== csn-3 – COP9 signalosome complex subunit 3 in Neurospora crassa ==

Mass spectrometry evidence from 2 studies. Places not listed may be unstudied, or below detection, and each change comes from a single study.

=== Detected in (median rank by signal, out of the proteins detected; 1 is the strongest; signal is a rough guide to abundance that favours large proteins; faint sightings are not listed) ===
- conidia: no. 1600 of 3600 (1 study)
- mycelium: no. 1800 of 3600 (1 study)
- cultured cells: no. 1800 of 2800 (1 study)